maternal effect embryo arrest 59 (At4g37300), Arabidopsis thaliana [AT4G37300]

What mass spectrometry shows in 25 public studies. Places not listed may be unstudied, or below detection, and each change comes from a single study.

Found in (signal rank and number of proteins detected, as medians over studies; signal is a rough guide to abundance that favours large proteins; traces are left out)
- seedling  #740 of 4300 (7 studies, 310 to 1600)
- whole plant  #1100 of 4300 (3 studies, 1000 to 1300)
- leaf epidermis (Arabidopsis thaliana with Fusarium graminearum)  #1000 of 3600 (1 study)
- dry seed  #960 of 2800 (1 study)
- rosette  #1200 of 3800 (3 studies, 840 to 1400)
- leaf  #1100 of 2900 (6 studies, 210 to 1300)
- leaf epidermis  #1300 of 3700 (1 study)
- cell suspension culture  #2100 of 4800 (1 study)

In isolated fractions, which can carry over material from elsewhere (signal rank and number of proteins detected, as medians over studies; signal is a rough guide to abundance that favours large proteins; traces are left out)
- seedling, heat-stable proteome  #120 of 650 (1 study)

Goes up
- whole seedlings of Arabidopsis thaliana Col-0 grown 3 days in the dark | 72 h white light vs 0 h (etiolated) | 1.6x (n=3)
- whole seedlings of Arabidopsis thaliana Col-0 grown 3 days in the dark | 96 h white light vs 0 h (etiolated) | 1.8x (n=3)

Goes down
- leaves of mature rosette of Arabidopsis thaliana | ciaf1-1 mutant vs wild type Col-0 | 1.4x (n=2)
- leaves of 28-day-old Arabidopsis thaliana plants | pNHP1 line vs wild type | 1.8x (n=3)
- leaves of 28-day-old Arabidopsis thaliana plants | pNHP2 line vs wild type | 1.7x (n=3)
- Arabidopsis thaliana Col-0 plants | nitrogen starvation vs control with nitrogen | 2.1x (n=4)
- Arabidopsis thaliana plants | nitrogen starvation vs control with nitrogen, in atg5 knockout | 1.9x (n=4)
- Arabidopsis thaliana plants | nitrogen starvation vs control with nitrogen, in atg7 knockout | 2.6x (n=4)
- Arabidopsis thaliana plants | nitrogen starvation vs control with nitrogen, in atg8 nine-gene mutant | 2.2x (n=4)

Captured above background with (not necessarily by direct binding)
- transgenic Arabidopsis thaliana seedlings expressing TurboID fusions, grown 16 days on 14N or 15N medium | BIN2-YFP-TurboID vs YFP-YFP-TurboID proximity labeling | 4.7x (n=2)